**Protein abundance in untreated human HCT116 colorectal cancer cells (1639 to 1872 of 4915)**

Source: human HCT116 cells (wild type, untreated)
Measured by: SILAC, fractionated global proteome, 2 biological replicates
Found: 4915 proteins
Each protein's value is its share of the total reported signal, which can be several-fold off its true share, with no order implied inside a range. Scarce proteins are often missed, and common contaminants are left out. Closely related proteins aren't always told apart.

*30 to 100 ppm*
gene,description
AAAS,Aladin
ABCF3,ATP-binding cassette sub-family F member 3
ABRACL,Costars family protein ABRACL
ACAA1,"3-ketoacyl-CoA thiolase, peroxisomal"
ACBD3,Golgi resident protein GCP60
ADNP,Activity-dependent neuroprotector homeobox protein
AGFG1,Arf-GAP domain and FG repeat-containing protein 1
AIFM2,Ferroptosis suppressor protein 1
AKAP8L,A-kinase anchor protein 8-like
ALDH2,"Aldehyde dehydrogenase, mitochondrial"
ANKRD17,Ankyrin repeat domain-containing protein 17
ANLN,Anillin
AQR,RNA helicase aquarius
ARFGAP2,ADP-ribosylation factor GTPase-activating protein 2
ARHGAP1,Rho GTPase-activating protein 1
ARL3,ADP-ribosylation factor-like protein 3
ARPC4,Actin-related protein 2/3 complex subunit 4
ATAD1,Outer mitochondrial transmembrane helix translocase
ATG3,Ubiquitin-like-conjugating enzyme ATG3
ATP13A1,Endoplasmic reticulum transmembrane helix translocase
ATP5ME,"ATP synthase F(0) complex subunit e, mitochondrial"
ATP6V1C1,V-type proton ATPase subunit C 1
ATP6V1E1,V-type proton ATPase subunit E 1
BLVRA,Biliverdin reductase A
BPNT1,"3'(2'),5'-bisphosphate nucleotidase 1"
BRD2,Bromodomain-containing protein 2
BUD31,Protein BUD31 homolog
CBFB,Core-binding factor subunit beta
CCNT1,Cyclin-T1
CD9,CD9 antigen
CDK9,Cyclin-dependent kinase 9
CDKN2AIPNL,CDKN2AIP N-terminal-like protein
CERS2,Ceramide synthase 2
CHMP5,Charged multivesicular body protein 5
CHP1,Calcineurin B homologous protein 1
CIAO2B,Cytosolic iron-sulfur assembly component 2B
CLASP1,CLIP-associating protein 1
CLNS1A,Methylosome subunit pICln
CMBL,Carboxymethylenebutenolidase homolog
COX6B1,Cytochrome c oxidase subunit 6B1
CTR9,RNA polymerase-associated protein CTR9 homolog
DAD1,Dolichyl-diphosphooligosaccharide--protein glycosyltransferase subunit DAD1
DARS2,"Aspartate--tRNA ligase, mitochondrial"
DBNL,Drebrin-like protein
DCAF13,DDB1- and CUL4-associated factor 13
DDAH1,"N(G),N(G)-dimethylarginine dimethylaminohydrolase 1"
DDI2,Protein DDI1 homolog 2
DDX51,ATP-dependent RNA helicase DDX51
DHX37,Probable ATP-dependent RNA helicase DHX37
DNAJC2,DnaJ homolog subfamily C member 2
DOCK7,Dedicator of cytokinesis protein 7
DPM1,Dolichol-phosphate mannosyltransferase subunit 1
DR1,Protein Dr1
DYNC1LI2,Cytoplasmic dynein 1 light intermediate chain 2
DYNLT1,Dynein light chain Tctex-type 1
ECPAS,Proteasome adapter and scaffold protein ECM29
EDC3,Enhancer of mRNA-decapping protein 3
EIF2B1,Translation initiation factor eIF2B subunit alpha
EIF2B2,Translation initiation factor eIF2B subunit beta
EML4,Echinoderm microtubule-associated protein-like 4
EPS15L1,Epidermal growth factor receptor substrate 15-like 1
ERAL1,"GTPase Era, mitochondrial"
ERLIN2,Erlin-2
ERRFI1,ERBB receptor feedback inhibitor 1
EXOSC5,Exosome complex component RRP46
EXOSC6,Exosome complex component MTR3
EXOSC7,Exosome complex component RRP42
FAM136A,Protein FAM136A
FAM98A,Protein FAM98A
FIP1L1,Pre-mRNA 3'-end-processing factor FIP1
FXR2,RNA-binding protein FXR2
GAR1,H/ACA ribonucleoprotein complex subunit 1
GDF15,Growth/differentiation factor 15
GFUS,GDP-L-fucose synthase
GNG5,Guanine nucleotide-binding protein G(I)/G(S)/G(O) subunit gamma-5
GNPNAT1,Glucosamine 6-phosphate N-acetyltransferase
GPAT3,Glycerol-3-phosphate acyltransferase 3
GSTK1,Glutathione S-transferase kappa 1
GTF2B,Transcription initiation factor IIB
GTF3C4,General transcription factor 3C polypeptide 4
HACD3,Very-long-chain (3R)-3-hydroxyacyl-CoA dehydratase 3
HADH,"Hydroxyacyl-coenzyme A dehydrogenase, mitochondrial"
HDDC2,5'-deoxynucleotidase HDDC2
HDGFL2,Hepatoma-derived growth factor-related protein 2
HGH1,Protein HGH1 homolog
HK1,Hexokinase-1
HK2,Hexokinase-2
HMGN1,Non-histone chromosomal protein HMG-14
HNRNPH2,Heterogeneous nuclear ribonucleoprotein H2
HNRNPLL,Heterogeneous nuclear ribonucleoprotein L-like
HSPA14,Heat shock 70 kDa protein 14
ILVBL,2-hydroxyacyl-CoA lyase 2
IRS1,Insulin receptor substrate 1
ISG15,Ubiquitin-like protein ISG15
ITPA,Inosine triphosphate pyrophosphatase
KDM1A,Lysine-specific histone demethylase 1A
KIFBP,KIF-binding protein
KLC2,Kinesin light chain 2
LACTB2,Endoribonuclease LACTB2
LAMTOR5,Ragulator complex protein LAMTOR5
LBR,Delta(14)-sterol reductase LBR
LGALS3BP,Galectin-3-binding protein
LIG1,DNA ligase 1
LLPH,Protein LLP homolog
LSM14A,Protein LSM14 homolog A
LSM3,U6 snRNA-associated Sm-like protein LSm3
MAK16,Protein MAK16 homolog
MAOB,Amine oxidase [flavin-containing] B
MAP1A,Microtubule-associated protein 1A
MAP2K1,Dual specificity mitogen-activated protein kinase kinase 1
MAP2K3,Dual specificity mitogen-activated protein kinase kinase 3
MESD,LRP chaperone MESD
MET,Hepatocyte growth factor receptor
MOB1A,MOB kinase activator 1A
MRPL1,Large ribosomal subunit protein uL1m
MRPL10,Large ribosomal subunit protein uL10m
MRPL15,Large ribosomal subunit protein uL15m
MRPL19,Large ribosomal subunit protein bL19m
MRPL37,Large ribosomal subunit protein mL37
MRPL38,Large ribosomal subunit protein mL38
MRPL4,Large ribosomal subunit protein uL4m
MRPS18B,Small ribosomal subunit protein mS40
MRPS23,Small ribosomal subunit protein mS23
NAF1,H/ACA ribonucleoprotein complex non-core subunit NAF1
NDUFAB1,"Acyl carrier protein, mitochondrial"
NDUFV1,"NADH dehydrogenase [ubiquinone] flavoprotein 1, mitochondrial"
NELFA,Negative elongation factor A
NHP2,H/ACA ribonucleoprotein complex subunit 2
NIF3L1,NIF3-like protein 1
NOL6,Nucleolar protein 6
NOL7,U3 small nucleolar RNA-associated protein NOL7
NOP53,Ribosome biogenesis protein NOP53
NSUN5,28S rRNA (cytosine-C(5))-methyltransferase
NT5E,5'-nucleotidase
NTMT1,N-terminal Xaa-Pro-Lys N-methyltransferase 1
NUCB1,Nucleobindin-1
NUDCD1,NudC domain-containing protein 1
NUP58,Nucleoporin p58/p45
NUP85,Nuclear pore complex protein Nup85
OGA,Protein O-GlcNAcase
OXSR1,Serine/threonine-protein kinase OSR1
PACSIN2,Protein kinase C and casein kinase substrate in neurons protein 2
PAF1,RNA polymerase II-associated factor 1 homolog
PAK4,Serine/threonine-protein kinase PAK 4
PCBD1,Pterin-4-alpha-carbinolamine dehydratase
PGRMC2,Membrane-associated progesterone receptor component 2
PHF5A,PHD finger-like domain-containing protein 5A
PLAA,Phospholipase A-2-activating protein
PLPBP,Pyridoxal phosphate homeostasis protein
PM20D2,Xaa-Arg dipeptidase
PMM2,Phosphomannomutase 2
PPIE,Peptidyl-prolyl cis-trans isomerase E
PPP1R13L,RelA-associated inhibitor
PQBP1,Polyglutamine-binding protein 1
PRPS2,Ribose-phosphate pyrophosphokinase 2
PRPSAP2,Phosphoribosyl pyrophosphate synthase-associated protein 2
PSMD9,26S proteasome non-ATPase regulatory subunit 9
PTMS,Parathymosin
PUM1,Pumilio homolog 1
RAB8A,Ras-related protein Rab-8A
RAD21,Double-strand-break repair protein rad21 homolog
RAP1GDS1,Rap1 GTPase-GDP dissociation stimulator 1
RBM17,Splicing factor 45
RBM42,RNA-binding protein 42
RCL1,RNA 3'-terminal phosphate cyclase-like protein
REEP5,Receptor expression-enhancing protein 5
RELA,Transcription factor p65
RFC1,Replication factor C subunit 1
RNF114,E3 ubiquitin-protein ligase RNF114
RNF2,E3 ubiquitin-protein ligase RING2
RNMT,mRNA cap guanine-N(7) methyltransferase
RPA3,Replication protein A 14 kDa subunit
RPL39P5/RPL39,Putative ribosomal protein eL39-like 5
RPS29,Small ribosomal subunit protein uS14
SBDS,Ribosome maturation protein SBDS
SCRN1,Secernin-1
SCYL1,N-terminal kinase-like protein
SDAD1,Protein SDA1 homolog
SEPHS1,"Selenide, water dikinase 1"
SERPINB9,Serpin B9
SHMT1,"Serine hydroxymethyltransferase, cytosolic"
SIPA1L1,Signal-induced proliferation-associated 1-like protein 1
SKIC8,Superkiller complex protein 8
SLC16A1,Monocarboxylate transporter 1
SLC25A22,Mitochondrial glutamate carrier 1
SLC39A14,Metal cation symporter ZIP14
SLK,STE20-like serine/threonine-protein kinase
SMARCD2,SWI/SNF-related matrix-associated actin-dependent regulator of chromatin subfamily D member 2
SMC2,Structural maintenance of chromosomes protein 2
SNRPB2,U2 small nuclear ribonucleoprotein B''
SNRPC,U1 small nuclear ribonucleoprotein C
SNRPF,Small nuclear ribonucleoprotein F
SNX6,Sorting nexin-6
SNX9,Sorting nexin-9
SPATS2,Spermatogenesis-associated serine-rich protein 2
SPATS2L,SPATS2-like protein
SPCS2,Signal peptidase complex subunit 2
SPTLC1,Serine palmitoyltransferase 1
STT3B,Dolichyl-diphosphooligosaccharide--protein glycosyltransferase subunit STT3B
SUCLG1,"Succinate--CoA ligase [ADP/GDP-forming] subunit alpha, mitochondrial"
SYAP1,Synapse-associated protein 1
SYPL1,Synaptophysin-like protein 1
TBCB,Tubulin-folding cofactor B
TFAM,"Transcription factor A, mitochondrial"
THOC2,THO complex subunit 2
THOC3,THO complex subunit 3
THUMPD1,THUMP domain-containing protein 1
TP53BP1,TP53-binding protein 1
TPP2,Tripeptidyl-peptidase 2
TPX2,Targeting protein for Xklp2
TSG101,Tumor susceptibility gene 101 protein
TTC1,Tetratricopeptide repeat protein 1
TUBA4A,Tubulin alpha-4A chain
TUBB4A,Tubulin beta-4A chain
TXN2,"Thioredoxin, mitochondrial"
UBE3A,Ubiquitin-protein ligase E3A
UBLCP1,Ubiquitin-like domain-containing CTD phosphatase 1
UBQLN4,Ubiquilin-4
UCHL3,Ubiquitin carboxyl-terminal hydrolase isozyme L3
USP11,Ubiquitin carboxyl-terminal hydrolase 11
USP19,Ubiquitin carboxyl-terminal hydrolase 19
VMP1,Vacuole membrane protein 1
VPS28,Vacuolar protein sorting-associated protein 28 homolog
WDR5,WD repeat-containing protein 5
WDR75,WD repeat-containing protein 75
WDR82,WD repeat-containing protein 82
WRNIP1,ATPase WRNIP1
XAB2,Pre-mRNA-splicing factor SYF1
YAP1,Transcriptional coactivator YAP1
YKT6,Synaptobrevin homolog YKT6
YME1L1,ATP-dependent zinc metalloprotease YME1L1
ZCCHC8,Zinc finger CCHC domain-containing protein 8
ZNF326,DBIRD complex subunit ZNF326
ZNF638,Zinc finger protein 638